== Combined high irradiance and heat stress and the leaf proteome of Carrizo citrange (Citrus sinensis × Poncirus trifoliata) ==

Carrizo citrange plants were kept at 40°C and given high light (1000 µmol photons m⁻² s⁻¹ for eight hours a day) for five days, then leaves were compared with those of control plants. Heat increases the sensitivity of photosystem II to excess light, so the two stresses together strain the photosynthetic apparatus.

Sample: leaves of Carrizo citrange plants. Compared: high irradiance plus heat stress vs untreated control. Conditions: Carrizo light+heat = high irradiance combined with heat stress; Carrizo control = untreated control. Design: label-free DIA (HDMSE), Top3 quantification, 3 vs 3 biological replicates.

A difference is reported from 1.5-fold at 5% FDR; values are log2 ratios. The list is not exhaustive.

Of 1345 proteins tested, 153 were higher and 170 lower in “Carrizo light+heat” than in “Carrizo control”.

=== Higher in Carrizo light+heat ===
gene_or_accession	protein_name	log2_ratio	replicates_agreeing
XP_006488309.1	17.4 kda class i heat shock protein-like	+7.3	3/3
XP_006493186.1	Small heat shock protein, chloroplastic isoform x1	+5.9	3/3
XP_006469964.1	Small heat shock protein, chloroplastic	+5.7	3/3
XP_006478285.1	22.0 kDa heat shock protein	+5.5	3/3
XP_006474456.1	17.3 kda class ii heat shock protein-like	+5.4	3/3
XP_006488270.1	17.4 kDa class I heat shock protein-like	+5.3	3/3
XP_006488426.1	18.2 kDa class I heat shock protein	+5.0	3/3
XP_006469891.1	Adp,atp carrier protein 3, mitochondrial	+4.9	3/3
XP_006488422.1	17.3 kda class i heat shock protein-like	+4.5	3/3
XP_006465333.1	26.5 kda heat shock protein, mitochondrial	+4.2	3/3
XP_006480586.1	L-ascorbate peroxidase 2, cytosolic	+4.0	3/3
XP_006490631.1	Heat shock protein 83	+3.9	3/3
XP_006474461.1	17.7 kDa class II heat shock protein	+3.6	3/3
XP_006487844.1	Dnaj protein homolog anj1	+3.2	3/3
XP_006486450.1	18.1 kda class i heat shock protein-like	+3.1	3/3
XP_006486883.1	probable zinc metallopeptidase EGY3, chloroplastic	+2.8	3/3
XP_006488427.1	17.3 kDa class I heat shock protein-like	+2.6	3/3
XP_015381136.1	Low quality protein, heat shock 70 kda protein	+2.6	3/3
XP_006482689.1	Chaperone protein clpb3, chloroplastic isoform x1	+2.5	3/3
XP_006477255.1	Hsp70-hsp90 organizing protein 3-like	+2.4	3/3
XP_006473574.1	thioredoxin H1	+2.3	3/3
XP_006480766.1	Probable mediator of rna polymerase ii transcription subunit 37e	+2.3	3/3
XP_015381228.1	Low quality protein, protein dj-1 homolog b-like	+2.3	3/3
XP_006485192.1	ferredoxin, root R-B1-like	+2.2	3/3
XP_006488895.1	major allergen Pru ar 1-like isoform X2	+2.1	3/3
XP_006477979.1	Probable glutathione s-transferase	+2.1	3/3
XP_006492431.1	Protoporphyrinogen oxidase 1, chloroplastic	+2.0	3/3
XP_006484020.1	small heat shock protein, chloroplastic-like	+2.0	3/3
XP_006470616.1	chaperonin-like RbcX protein 2, chloroplastic	+2.0	3/3
XP_006486447.1	7-deoxyloganetic acid glucosyltransferase	+1.9	3/3
XP_006481937.1	Protein dj-1 homolog d isoform x2	+1.9	3/3
XP_024953660.1	Gdsl esterase/lipase at5g55050	+1.8	3/3
XP_006476504.1	Heat shock protein 83-like	+1.8	3/3
XP_006488046.1	Rubisco large subunit-binding protein subunit alpha	+1.8	3/3
rpl14	Large ribosomal subunit protein uL14c	+1.8	3/3
XP_006484235.1	Probable udp-arabinopyranose mutase 2	+1.7	3/3
XP_024950966.1	T-complex protein 1 subunit eta isoform x2	+1.6	3/3
XP_006478134.1	Kunitz trypsin inhibitor 2	+1.6	3/3
XP_006469595.2	Protein disulfide isomerase-like 2-3	+1.6	3/3
XP_015387465.1	Probable nucleoredoxin 1 isoform x2	+1.5	3/3
XP_006466127.1	Nascent polypeptide-associated complex subunit beta	+1.5	3/3
XP_006484274.1	Heat shock protein 90-5, chloroplastic	+1.5	3/3
XP_006480749.1	Ras-related protein rabe1c	+1.5	3/3
ndhJ	NAD(P)H-quinone oxidoreductase subunit J, chloroplastic	+1.5	3/3
XP_006480159.1	Glutaredoxin-c5, chloroplastic-like isoform x2	+1.4	3/3
XP_006475932.1	Seed lectin-like	+1.4	3/3
NP_001275834.1	Chitinase chi1 precursor	+1.4	3/3
XP_006475256.1	Multiple organellar rna editing factor 9, chloroplastic	+1.4	3/3
XP_006493166.1	probable 6-phosphogluconolactonase 4, chloroplastic	+1.4	3/3
XP_006478015.1	Probable glutathione s-transferase	+1.4	3/3
XP_006467836.1	Uncharacterized protein loc102612412	+1.4	3/3
XP_006479994.1	uncharacterized protein LOC102612478	+1.4	3/3
XP_006464381.1	10 kda chaperonin 2, chloroplastic	+1.4	3/3
XP_006486087.1	Heat shock cognate 70 kda protein	+1.4	3/3
XP_006474770.1	ubiquitin-conjugating enzyme E2-17 kDa isoform X2	+1.4	3/3
XP_006469689.1	50s ribosomal protein l6, chloroplastic	+1.4	3/3
XP_006485696.1	uncharacterized protein LOC102623761 isoform X3	+1.3	2/2
XP_006491749.1	Acetylornithine deacetylase	+1.3	3/3
XP_006483459.1	Chaperone protein clpb4, mitochondrial	+1.3	3/3
XP_006477653.1	Chaperone protein clpb1	+1.3	3/3
XP_006492841.1	Activator of 90 kda heat shock protein atpase homolog	+1.2	3/3
XP_006493539.1	Aquaporin tip1-1	+1.2	3/3
XP_006488950.1	Rubisco large subunit-binding protein subunit beta, chloroplastic	+1.2	3/3
XP_006493693.1	uncharacterized protein LOC102610669 isoform X2	+1.2	2/2
XP_006494602.1	Peptidyl-prolyl cis-trans isomerase fkbp12	+1.2	3/3
XP_006467325.1	Multicystatin	+1.2	3/3
XP_024948924.1	Heat shock 70 kda protein 6, chloroplastic	+1.2	3/3
XP_006474693.1	20 kda chaperonin, chloroplastic	+1.2	3/3
XP_006483225.1	Single-stranded dna-binding protein why1, chloroplastic	+1.2	3/3
rps16	Small ribosomal subunit protein bS16c	+1.2	3/3
XP_006484806.1	Peptidyl-prolyl cis-trans isomerase fkbp62	+1.2	3/3
XP_024952267.1	Skp1-like protein 1b	+1.2	3/3
XP_006484736.1	Aspartic proteinase cdr1-like	+1.1	3/3
XP_006486357.1	Probable aquaporin pip1-2	+1.1	3/3
XP_006469732.1	beta-amylase	+1.1	3/3
XP_006493620.1	Protein dj-1 homolog b-like	+1.1	3/3
XP_006484818.2	60s ribosomal protein l32-1	+1.1	3/3
XP_006476337.1	Luminal-binding protein 5	+1.1	3/3
XP_024949378.1	protein DJ-1 homolog B-like	+1.1	3/3
XP_006490248.1	Enolase-like isoform x2	+1.1	3/3
XP_006469913.1	Uncharacterized protein at4g28440	+1.0	3/3
XP_006485903.1	Elongation factor 1-alpha	+1.0	3/3
XP_006477263.1	Fam10 family protein at4g22670	+1.0	3/3
XP_006474997.1	Grpe protein homolog 2, mitochondrial isoform x3	+1.0	3/3
XP_006488095.1	Aquaporin pip2-1	+1.0	3/3
XP_006467323.1	Inositol-phosphate phosphatase	+1.0	3/3
XP_006473783.1	Small nuclear ribonucleoprotein smd3b	+1.0	3/3
XP_006469709.1	Peroxidase 3	+1.0	3/3
XP_006486723.1	Probable aquaporin pip2-8	+1.0	3/3
XP_006491363.1	60S acidic ribosomal protein P1-like	+0.9	3/3
XP_006465892.1	Proteasome subunit alpha type-6	+0.9	3/3
XP_006482055.1	Tubulin beta-5 chain	+0.9	3/3
XP_006473392.1	Serpin-zx-like	+0.9	3/3
XP_006492781.1	Cysteine synthase-like	+0.9	3/3
XP_006465548.1	Heat shock 70 kda protein 14	+0.9	3/3
XP_024955437.1	Uncharacterized protein loc112498572	+0.9	3/3
XP_006473525.1	Isoflavone reductase homolog tp7-like	+0.9	3/3
XP_006470414.1	5-methyltetrahydropteroyltriglutamate--homocysteine methyltransferase	+0.9	3/3
XP_006490268.1	embryo-specific protein ATS3B-like	+0.9	3/3
XP_006487489.1	Auxin-induced protein pcnt115	+0.9	3/3
XP_006482536.1	Mitochondrial outer membrane protein porin of 34 kda	+0.9	3/3
NP_001276072.1	Uncharacterized protein loc102629088	+0.9	3/3
XP_024949407.1	60s ribosomal protein l30	+0.8	3/3
XP_006487264.1	Nadp-dependent d-sorbitol-6-phosphate dehydrogenase-like	+0.8	3/3
XP_006480857.1	Ribulose bisphosphate carboxylase/oxygenase activase 2, chloroplastic	+0.8	3/3
XP_006492675.1	Peroxidase a2	+0.8	3/3
XP_006470434.1	Protein argonaute 4-like	+0.8	3/3
XP_006491647.1	Rhodanese-like domain-containing protein 14, chloroplastic isoform x1	+0.8	3/3
XP_006479484.1	Methylesterase 17-like	+0.8	3/3
XP_006475296.1	Histone h2a.6	+0.8	3/3
XP_006473247.1	Patellin-3	+0.8	3/3
XP_015388541.1	Auxin-induced protein pcnt115-like isoform x1	+0.8	3/3
XP_015382558.1	Universal stress protein phos32, partial	+0.8	3/3
XP_006492150.1	Chaperonin cpn60-2, mitochondrial	+0.8	3/3
XP_006492672.1	Peroxidase 15	+0.7	3/3
XP_006479713.1	Ribosome-recycling factor, chloroplastic	+0.7	3/3
XP_006483634.1	Proteasome subunit beta type-6	+0.7	3/3
XP_006470848.1	cyanate hydratase-like isoform X1	+0.7	3/3
XP_006465340.1	Phospholipase d alpha isoform x1	+0.7	3/3
XP_006471323.1	Cysteine proteinase inhibitor 12	+0.7	3/3
XP_006488094.1	60s ribosomal protein l12	+0.7	3/3
XP_006479339.1	4-hydroxy-3-methylbut-2-enyl diphosphate reductase, chloroplastic-like isoform x1	+0.7	3/3
XP_006479148.1	5-methyltetrahydropteroyltriglutamate--homocysteine methyltransferase 1	+0.7	3/3
XP_006467837.1	Uncharacterized protein loc102612712	+0.7	3/3
XP_006484457.1	Ubiquitin receptor rad23d-like	+0.7	3/3
XP_006471654.1	Probable aldo-keto reductase 1 isoform x3	+0.7	3/3
THI1	Thiamine thiazole synthase, chloroplastic	+0.6	3/3
XP_006490495.1	Elongation factor 2	+0.6	3/3

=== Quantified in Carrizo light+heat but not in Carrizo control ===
id	protein	replicates_detected
XP_006488268.1	histone H2B.3	3/3
XP_006480920.1	class I heat shock protein-like	3/3
XP_006466922.1	histone H3.3	3/3
XP_024956501.1	LOW QUALITY PROTEIN, aspartyl protease family protein At5g10770	3/3
XP_024952656.1	17.4 kDa class III heat shock protein	3/3
NP_001275790.1	glutathione S-transferase	3/3
XP_024953268.1	eukaryotic initiation factor 4A-2 isoform X1	3/3
XP_006494935.1	alcohol dehydrogenase-like 7	3/3
XP_006473246.1	patellin-3	3/3
XP_006467463.1	calcyclin-binding protein isoform X1	3/3
XP_006493301.1	actin-101	3/3
XP_006488530.1	probable pyridoxal 5'-phosphate synthase subunit PDX1	3/3
XP_006474169.1	mitochondrial outer membrane protein porin 4	3/3
XP_006481819.1	60S acidic ribosomal protein P2-4	3/3
XP_006478136.1	21 kDa seed protein	3/3
XP_015389343.2	LOW QUALITY PROTEIN, 40S ribosomal protein S2-4	3/3
XP_006470504.1	cysteine desulfurase 1, chloroplastic	3/3
XP_024953920.1	anthranilate N-methyltransferase-like	3/3
XP_015386988.1	uncharacterized protein LOC107177563	3/3
XP_015385686.2	21 kDa seed protein-like	3/3
XP_006469375.1	60S ribosomal protein L5	3/3
XP_024950002.1	NADP-dependent alkenal double bond reductase P2-like	3/3
XP_006476219.1	uncharacterized protein LOC102612267 isoform X2	3/3
XP_024952565.1	mediator of RNA polymerase II transcription subunit 37a isoform X2	3/3
XP_006493641.1	ervatamin-B-like	3/3

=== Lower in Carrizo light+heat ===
gene_or_accession	protein	log2_ratio	replicates_agreeing
XP_006487137.1	glycine-rich RNA-binding protein-like	-3.7	2/2
XP_006467485.1	60S ribosomal protein L18a isoform X1	-3.4	3/3
XP_006480941.1	60s ribosomal protein l35a-1	-3.2	3/3
XP_006480754.1	Histone h2b.4	-3.1	3/3
XP_006491364.1	granule-bound starch synthase 1, chloroplastic/amyloplastic	-2.9	2/2
XP_006471636.1	Pectin acetylesterase 8	-2.9	3/3
XP_006467672.1	Gdsl esterase/lipase at5g45910	-2.7	3/3
XP_006494720.1	Linoleate 13s-lipoxygenase 2-1, chloroplastic	-2.7	3/3
XP_006473782.1	1,4-alpha-glucan-branching enzyme 1, chloroplastic/amyloplastic-like isoform X5	-2.6	2/2
XP_006466405.1	Probable xyloglucan endotransglucosylase/hydrolase protein 6	-2.6	3/3
XP_006492369.1	Long chain acyl-coa synthetase 1	-2.5	2/2
XP_006474428.1	eukaryotic initiation factor 4A-11 isoform X2	-2.4	3/3
XP_006474161.1	Probable xyloglucan endotransglucosylase/hydrolase protein 23	-2.2	3/3
XP_006469451.1	Fasciclin-like arabinogalactan protein 2	-2.1	3/3
XP_006481358.1	60s ribosomal protein l27	-2.1	3/3
XP_006475531.1	12-oxophytodienoate reductase 3	-2.0	3/3
XP_006484538.1	Serine carboxypeptidase-like 35	-2.0	3/3
XP_006493585.1	Delta-1-pyrroline-5-carboxylate synthase-like isoform x2	-2.0	3/3
NP_001275845.1	Beta-galactosidase	-2.0	3/3
XP_006491502.1	Glucan endo-1,3-beta-glucosidase, basic isoform-like	-1.9	3/3
XP_006482576.1	tubulin alpha-2 chain isoform X1	-1.9	3/3
XP_006480336.1	Pectin acetylesterase 10-like	-1.9	3/3
XP_006482850.1	Uncharacterized protein loc102610407	-1.9	3/3
XP_006489579.1	Basic 7s globulin-like	-1.9	3/3
XP_006473741.2	Prolyl endopeptidase-like	-1.8	3/3
XP_006475009.1	glucan endo-1,3-beta-glucosidase 12	-1.8	2/2
XP_006481701.1	Secoisolariciresinol dehydrogenase-like	-1.8	3/3
XP_006492671.1	peroxidase 15-like	-1.8	3/3
XP_006493724.1	isocitrate dehydrogenase NADP	-1.8	3/3
XP_006469215.1	Pectinesterase	-1.8	3/3
rps14	Small ribosomal subunit protein uS14c	-1.7	2/2
XP_006480466.1	Calreticulin-3-like isoform x1	-1.7	3/3
XP_006493629.1	Endochitinase ep3-like	-1.7	3/3
XP_006483938.1	Glutamate--glyoxylate aminotransferase 2	-1.7	3/3
XP_006466732.1	Probable xaa-pro aminopeptidase p isoform x1	-1.7	3/3
XP_006476962.1	Gdsl esterase/lipase at3g48460	-1.7	3/3
XP_006473584.1	Cysteine proteinase 15a-like	-1.6	3/3
XP_024953233.1	uncharacterized protein LOC102611970 isoform X2	-1.6	3/3
XP_015384519.1	uncharacterized protein LOC102617951 isoform X2	-1.6	3/3
XP_006484735.1	Aspartic proteinase cdr1-like	-1.6	3/3
XP_006470331.1	Protease do-like 1, chloroplastic isoform x2	-1.6	3/3
XP_024950574.1	Berberine bridge enzyme-like 21	-1.6	3/3
XP_006490742.1	Beta-glucosidase 44-like	-1.5	3/3
XP_006478916.1	Anthranilate n-methyltransferase-like isoform x2	-1.5	3/3
XP_006489371.1	Primary amine oxidase 2-like	-1.5	2/2
XP_006469685.1	Aconitate hydratase, cytoplasmic isoform x1	-1.5	3/3
XP_006466861.1	Peroxidase 72	-1.5	3/3
XP_006481460.1	60s ribosomal protein l12	-1.5	3/3
XP_006470332.1	peroxidase P7-like	-1.5	3/3
XP_006481919.1	Pyruvate kinase 1, cytosolic	-1.4	3/3
XP_006487431.1	Probable amidase at4g34880	-1.4	2/2
XP_006474580.1	Sucrose synthase	-1.4	3/3
XP_024955155.1	Protein hothead-like isoform x5	-1.4	3/3
XP_015385701.1	alpha-galactosidase-like isoform X2	-1.4	3/3
XP_006473275.1	Cysteine proteinase rd21a	-1.4	3/3
XP_006464764.1	Non-functional nadph-dependent codeinone reductase 2-like	-1.4	3/3
XP_006470436.1	L-ascorbate oxidase-like	-1.3	3/3
XP_006486803.1	Malate dehydrogenase, glyoxysomal isoform x1	-1.3	3/3
XP_006470350.1	Peptidyl-prolyl cis-trans isomerase cyp38, chloroplastic isoform x1	-1.3	3/3
XP_006493557.1	Tropinone reductase homolog at5g06060-like	-1.3	3/3
XP_006467448.1	peroxisomal (S)-2-hydroxy-acid oxidase-like isoform X1	-1.3	3/3
XP_006472557.1	Thylakoid lumenal 29 kda protein, chloroplastic isoform x1	-1.3	3/3
XP_006472322.1	Serine carboxypeptidase-like 7 isoform x6	-1.3	3/3
XP_006480440.1	Thioredoxin f-type, chloroplastic-like	-1.3	3/3
XP_006486806.1	Proline iminopeptidase	-1.3	3/3
XP_006472237.1	Psbp domain-containing protein 1, chloroplastic isoform x1	-1.3	3/3
XP_006469729.1	cysteine-rich repeat secretory protein 38	-1.3	3/3
XP_006482343.1	6-phosphogluconate dehydrogenase, decarboxylating 3-like	-1.3	3/3
XP_006470731.1	Serine--glyoxylate aminotransferase	-1.3	3/3
XP_006487208.1	Isoflavone reductase homolog pcber-like	-1.3	3/3
XP_006469548.1	uncharacterized protein LOC102620682	-1.3	2/2
XP_006492439.1	Pectin acetylesterase 6-like	-1.2	3/3
XP_006474966.1	Glycerophosphodiester phosphodiesterase gdpdl3	-1.2	3/3
XP_024952107.1	Probable ribose-5-phosphate isomerase 3, chloroplastic	-1.2	3/3
XP_006492224.1	Serine carboxypeptidase-like 20	-1.2	3/3
XP_006489431.1	Proteasome subunit beta type-2-a	-1.2	3/3
XP_006465903.1	Subtilisin-like protease sbt1.4	-1.2	3/3
XP_006487078.1	Probable carboxylesterase 12	-1.2	3/3
XP_006477434.1	thaumatin-like protein	-1.2	3/3
XP_024958163.1	Protein plastid transcriptionally active 16, chloroplastic	-1.2	3/3
XP_006489328.1	Glucose-1-phosphate adenylyltransferase large subunit 3, chloroplastic/amyloplastic	-1.2	3/3
XP_006475148.1	uncharacterized protein LOC102609098	-1.1	2/2
XP_006485768.1	Protein aspartic protease in guard cell 1	-1.1	3/3
XP_006489307.1	basic 7S globulin-like	-1.1	3/3
XP_006467679.1	magnesium-chelatase subunit ChlI, chloroplastic	-1.1	3/3
NP_001275826.1	Cysteine protease cp precursor	-1.1	3/3
XP_006477094.1	Expansin-like b1	-1.1	3/3
XP_006474427.1	eukaryotic initiation factor 4A-15-like	-1.1	3/3
XP_006485687.1	Probable aquaporin pip2-5	-1.1	3/3
XP_006490737.1	Guanine nucleotide-binding protein subunit beta-like protein	-1.1	3/3
XP_006486757.1	subtilisin-like protease SBT1.6	-1.0	3/3
XP_006464371.1	Nad-dependent malic enzyme 62 kda isoform, mitochondrial	-1.0	3/3
XP_006482726.1	Alpha-1,4 glucan phosphorylase l isozyme, chloroplastic/amyloplastic	-1.0	3/3
XP_006492679.1	Formate--tetrahydrofolate ligase	-1.0	3/3
XP_024951727.1	D-3-phosphoglycerate dehydrogenase 3, chloroplastic-like	-1.0	3/3
XP_024952535.1	Dna damage-repair/toleration protein drt102	-1.0	3/3
XP_006481019.1	Chlorophyll a-b binding protein cp29.1, chloroplastic	-1.0	3/3
XP_006475648.1	Peroxisomal fatty acid beta-oxidation multifunctional protein aim1	-1.0	3/3
XP_015387348.1	Uncharacterized protein loc107177670	-0.9	3/3
XP_006481102.1	40s ribosomal protein s4-2	-0.9	3/3
XP_006490927.1	Proteasome subunit beta type-1	-0.9	3/3
XP_006477967.1	(s)-2-hydroxy-acid oxidase glo1	-0.9	3/3
XP_006492904.1	Oxygen-dependent coproporphyrinogen-iii oxidase, chloroplastic isoform x2	-0.9	3/3
XP_015389903.1	Low quality protein, caffeic acid 3-o-methyltransferase 2	-0.9	3/3
XP_006477900.1	caffeic acid 3-O-methyltransferase-like	-0.9	3/3
XP_006475035.1	Aspartic proteinase a1	-0.9	3/3
XP_006488418.1	Universal stress protein phos32-like	-0.8	3/3
XP_006488840.1	ATP-citrate synthase beta chain protein 2	-0.8	3/3
XP_006492674.1	Peroxidase e5-like	-0.8	3/3
XP_006486214.1	Peroxidase 4-like	-0.8	3/3
XP_006486397.1	Ribulose bisphosphate carboxylase/oxygenase activase 1, chloroplastic isoform x1	-0.8	3/3
NP_001275838.1	Glutamate decarboxylase-like	-0.8	3/3
XP_006483030.1	Pyruvate dehydrogenase e1 component subunit beta-1, mitochondrial	-0.8	3/3
XP_006465804.1	Alanine aminotransferase 2, mitochondrial	-0.8	3/3
XP_006473049.1	Fructose-1,6-bisphosphatase, cytosolic	-0.8	3/3
YP_740522.1	Ribosomal protein s7 (chloroplast)	-0.8	3/3
psbC	Photosystem II CP43 reaction center protein	-0.8	3/3
XP_015380686.1	Peptidyl-prolyl cis-trans isomerase cyp20-3, chloroplastic isoform x3	-0.8	3/3
XP_006485430.1	Glycine cleavage system h protein, mitochondrial	-0.8	3/3
psbB	Photosystem II CP47 reaction center protein	-0.8	3/3
XP_006486193.1	Alpha-galactosidase 3 isoform x1	-0.8	3/3
XP_006485587.1	Serine carboxypeptidase-like	-0.8	3/3
XP_006484064.1	Nadh dehydrogenase ubiquinone flavoprotein 1, mitochondrial	-0.8	3/3
XP_006466351.1	Serine hydroxymethyltransferase, mitochondrial-like	-0.8	3/3
XP_006489391.1	Cysteine synthase-like isoform x1	-0.7	3/3
XP_006486727.1	Glycerate dehydrogenase	-0.7	3/3
NP_001275854.1	Glucose-1-phosphate adenylyltransferase small subunit 2, chloroplastic-like	-0.7	3/3
petA	Cytochrome f	-0.7	3/3
XP_006481986.1	Magnesium-protoporphyrin ix monomethyl ester oxidative cyclase, chloroplastic	-0.7	3/3
XP_006465346.1	Caffeoyl-coa o-methyltransferase 5-like	-0.7	3/3
XP_006487082.1	Low quality protein, presequence protease 2, chloroplastic/mitochondrial	-0.7	3/3
XP_006492678.1	Peroxidase a2	-0.7	3/3
XP_006494085.1	Ferredoxin-dependent glutamate synthase, chloroplastic isoform x1	-0.7	3/3
XP_006478245.1	Malate dehydrogenase, glyoxysomal-like	-0.7	3/3
XP_006477256.1	Elongation factor g-2, chloroplastic	-0.7	3/3
XP_006481040.1	Probable pyridoxal 5'-phosphate synthase subunit pdx1	-0.7	3/3
XP_006481398.1	Tubulin beta chain	-0.7	3/3
XP_006472445.1	Uncharacterized protein loc102615118	-0.7	3/3
XP_006489008.1	Major allergen pru ar 1	-0.6	3/3
XP_006468800.1	Atp synthase subunit beta, mitochondrial	-0.6	3/3
XP_006477737.1	Epidermis-specific secreted glycoprotein ep1-like	-0.6	3/3
petB	Cytochrome b6	-0.6	3/3
XP_006478917.1	Anthranilate n-methyltransferase-like isoform x1	-0.6	3/3
XP_006478052.1	Elongation factor 2-like	-0.6	3/3

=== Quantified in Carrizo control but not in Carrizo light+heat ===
gene_or_accession	description	replicates_detected
XP_006473789.1	catalase-like isoform X1	3/3
XP_024958000.1	60S ribosomal protein L30	3/3
XP_006471284.1	3-oxo-Delta(4,5)-steroid 5-beta-reductase-like isoform X1	3/3
XP_006484596.1	Alcohol dehydrogenase-like 2	3/3
XP_006487337.1	probable cysteine protease RD19B	3/3
XP_006490701.1	non-functional NADPH-dependent codeinone reductase 2-like	3/3
XP_006492623.1	uncharacterized protein LOC102623523	3/3
XP_006486334.1	clathrin light chain 2	3/3
XP_006490094.2	21 kDa protein	3/3
XP_006469674.1	L-ascorbate oxidase homolog isoform X3	3/3
XP_024952206.1	tetraketide alpha-pyrone reductase 1-like isoform X3	3/3
XP_006464413.1	ras-related protein RABD2a	3/3
XP_006466826.1	gamma carbonic anhydrase 1, mitochondrial	3/3
XP_006468997.1	phospholipase A1-IIdelta	3/3
XP_006467061.1	isocitrate dehydrogenase NAD regulatory subunit 1, mitochondrial	3/3
XP_015381399.1	gamma-glutamyl hydrolase 1-like isoform X4	3/3
XP_006484187.1	14-3-3-like protein GF14 iota isoform X3	3/3
XP_006465262.1	shikimate O-hydroxycinnamoyltransferase-like	3/3
XP_006468946.1	probable xyloglucan endotransglucosylase/hydrolase protein 5	3/3
XP_006488483.1	uncharacterized protein LOC102611033	3/3
XP_006489581.2	basic 7S globulin-like	3/3
XP_006481856.1	40S ribosomal protein S5-like	3/3
XP_006493443.1	ribulose bisphosphate carboxylase/oxygenase activase, chloroplastic isoform X1	3/3
XP_006471703.1	perakine reductase-like	3/3
XP_006487422.1	peptidyl-prolyl cis-trans isomerase 1	3/3
XP_024956803.1	peptidyl-prolyl cis-trans isomerase CYP19-4-like isoform X5	3/3

Numerous small heat shock proteins of classes I and II, a mitochondrial 26.5 kDa HSP, HSP83, HSP70 and chloroplast ClpB3 increase, many by tens of fold. Starch metabolism enzymes (granule-bound starch synthase, starch branching enzyme, plastid glucan phosphorylase) decrease, as do jasmonate-pathway enzymes 13-lipoxygenase 2-1 and 12-oxophytodienoate reductase 3.